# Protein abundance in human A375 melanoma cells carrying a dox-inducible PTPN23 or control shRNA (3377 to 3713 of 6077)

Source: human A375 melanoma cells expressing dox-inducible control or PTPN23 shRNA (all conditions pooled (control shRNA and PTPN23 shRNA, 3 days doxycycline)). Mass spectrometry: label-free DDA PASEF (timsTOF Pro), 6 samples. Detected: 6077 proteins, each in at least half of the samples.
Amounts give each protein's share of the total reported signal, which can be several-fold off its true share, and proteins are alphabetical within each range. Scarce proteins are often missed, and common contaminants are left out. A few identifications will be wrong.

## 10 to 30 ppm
- ABCC5
- ABCD3
- ACAA1
- ACBD6
- ACSF3
- ADD2
- AGFG1
- AIFM2
- ANAPC1
- ANAPC4
- ANO10
- ARGLU1
- ARIH2
- ARL6IP4
- ARL8B
- ARMC8
- ASB9
- ATRIP
- BCAT1
- BRD2
- BTBD1
- C1D
- CADM4
- CARS2
- CASK
- CASP8
- CCDC43
- CCDC50
- CCND3
- CD81
- CDCA8
- CDK5RAP2
- CEP97
- CGGBP1
- CHAF1A
- CHAF1B
- CHD9
- CHMP3
- CHMP6
- CHMP7
- CHPF
- CHST14
- CIAO2B
- CLK3
- CMTR1
- COG3
- COMMD9
- COX6C
- COX7A2L
- CPPED1
- CSNK1D
- CSNK1G3
- CTDSPL2
- CWC15
- CWC25
- CYP51A1
- DCBLD2
- DDR2
- DDX55
- DEPDC7
- DERA
- DHTKD1
- DHX33
- DIS3L
- DIS3L2
- DLGAP5
- DNAJC10
- DNASE2
- DOCK1
- DPCD
- DPF2
- DR1
- DUSP3
- ECHDC1
- EEFSEC
- EGLN1
- EI24
- EIF1AD
- EPB41L3
- ERAL1
- ERF
- ETS1
- EXOC3
- FAM20B
- FBXO21
- FERMT1
- FPGT
- FTSJ1
- GALK2
- GALNT14
- GATB
- GCC1
- GDAP1
- GID8
- GINS3
- GMPR2
- GOLGA1
- GOLGA7
- GPATCH8
- GPD1L
- GSK3A
- GULP1
- H1-1
- H6PD
- HAUS4
- HAUS7
- HEATR5B
- HIBADH
- HIBCH
- HIF1AN
- HLTF
- HS2ST1
- HSP90AB4P
- HTATIP2
- INTS14
- ITGA5
- IWS1
- KAT2A
- KAT7
- KATNB1
- KCMF1
- KCNN4
- KCT2
- KDM4A
- KHDC4
- KIF13B
- KIF20B
- KIF22
- KIF3A
- KLHDC4
- L2HGDH
- L3HYPDH
- LAMTOR3
- LAPTM4A
- LCMT2
- LDLRAP1
- LPCAT3
- LRRC41
- LRRC8A
- LSM1
- LSM14B
- MAGEA3
- MAP3K7
- MAP7D1
- MAPKAPK2
- MAX
- MBLAC2
- MECP2
- MED12
- MED29
- MED4
- METTL2B
- MGLL
- MIS12
- MISP
- MKRN2
- MMTAG2
- MORF4L2
- MPG
- MPHOSPH6
- MRM3
- MRPL2
- MRPL41
- MRPL43
- MRPL48
- MRPL50
- MRPL58
- MT-ND4
- MTA1
- MTCH1
- MTMR9
- MTPAP
- NCAPD3
- NCK1
- NDC1
- NDC80
- NDOR1
- NDUFA12
- NDUFA6
- NDUFAF1
- NDUFB4
- NDUFB6
- NDUFB9
- NDUFS7
- NEDD4
- NFATC2IP
- NFIC
- NIF3L1
- NIPSNAP2
- NKIRAS1
- NOM1
- NOTCH2
- NSMCE4A
- NUB1
- NUDT1
- NVL
- ORC3
- PAAF1
- PAK4
- PAPSS2
- PARD3
- PAXIP1
- PCK2
- PCM1
- PDLIM2
- PHLDA3
- PIKFYVE
- PLBD2
- PLCB2
- PLPP2
- PNISR
- POLR2C
- POLR2G
- POLR3D
- POLR3E
- POU2F1
- PPFIA2
- PPIP5K2
- PPP1R2
- PPP3R1
- PRAF2
- PRC1
- PRCC
- PREB
- PRKD2
- PRPF18
- PRRC2B
- PRUNE1
- PRXL2C
- PTPN2
- PUM2
- PUS3
- PUS7L
- QNG1
- RAB4A
- RABEP2
- RABIF
- RAP2C
- RAPH1
- RBMS2
- RBPJ
- RHOF
- RIC8B
- RIPK1
- RNASEH2C
- ROCK1
- RP2
- RPF1
- RPL36AL
- RPRD1A
- RPUSD2
- RRAS
- RTCA
- SAMD1
- SAP130
- SARS2
- SCAF4
- SEC14L2
- SEC24D
- SH3BGRL
- SH3PXD2A
- SHROOM2
- SLC12A4
- SLC20A1
- SLC29A1
- SLC35F6
- SLFN5
- SMAD4
- SMARCA2
- SMG1
- SMG9
- SPAG7
- SPC24
- SPCS1
- SPECC1
- SPECC1L
- SPEN
- SPRYD7
- SPTLC2
- STAT6
- STRBP
- STRN4
- STX10
- STX12
- STX3
- STX6
- SUN1
- SUPT4H1
- SUPV3L1
- SURF2
- SYNE1
- SYNJ2BP
- SZRD1
- TAF9
- TAOK2
- TBCC
- TBL1XR1
- TCF20
- TENT4B
- TGS1
- THAP11
- THOC7
- TIGAR
- TIMM13
- TMED1
- TMEM165
- TMEM9
- TNFRSF10B
- TOLLIP
- TOX4
- TP53RK
- TRIM24
- TRIM32
- TRIO
- TTC19
- TTC9C
- UBQLN4
- UGCG
- UNC119B
- UQCRQ
- UTP23
- VPS11
- VPS53
- WASL
- WDR11
- WDR48
- WDR73
- WNK4
- XRN1
- YIPF3
- YJU2
- ZC3H13
- ZC3H4
- ZCCHC17
- ZGPAT
- ZNF787
- ZNHIT6